Arabidopsis thaliana At5g58410, E3 ubiquitin-protein ligase listerin

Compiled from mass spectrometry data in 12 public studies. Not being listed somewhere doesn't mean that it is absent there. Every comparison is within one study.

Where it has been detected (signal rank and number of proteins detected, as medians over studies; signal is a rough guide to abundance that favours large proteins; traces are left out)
* root; #2900 of 6200 (4 studies, 2000 to 3300)
* seedling; #2800 of 4900 (5 studies, 1700 to 3500)

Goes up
* imbibed (48 h) vs after-ripened seeds, monosomal fraction, in seeds of Arabidopsis thaliana accession Cvi-0: 3.8x (n=3)

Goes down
* pNHP1 line vs wild type, in leaves of 28-day-old Arabidopsis thaliana plants: 1.6x (n=3)
* pNHP2 line vs wild type, in leaves of 28-day-old Arabidopsis thaliana plants: 1.8x (n=3)
* Cvi-0 vs Col-0, imbibed seeds, polysomal fraction, in seeds of Arabidopsis thaliana accession Cvi-0 vs seeds of Arabidopsis thaliana accession Col-0: 2.9x (n=3)
* carbon starvation vs control with carbon, in atg8 nine-gene mutant, in Arabidopsis thaliana plants: 1.6x (n=4)

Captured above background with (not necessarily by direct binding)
* mRACE pull-down of MTF-labelled mitochondria vs wild-type negative control, seedlings, in mRACE affinity purifications from seedlings of Arabidopsis thaliana: 2.3x (n=4)